## Staphylococcus aureus ABC transporter, permease protein (SAUSA300_0176) [A0A0H2XGU9]

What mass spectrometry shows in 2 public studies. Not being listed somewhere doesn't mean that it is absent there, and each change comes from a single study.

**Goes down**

- 500 µM 2,2-dipyridyl (6 h) vs untreated — Staphylococcus aureus USA300 LAC wild-type cells grown in TSB — 1.5× (n=3)
- 6 h vs 3 h of growth — cells of Staphylococcus aureus USA300 LAC grown in TSB — 1.5× (n=4)
- 16 h vs 3 h of growth — cells of Staphylococcus aureus USA300 LAC grown in TSB — 3.2× (n=4)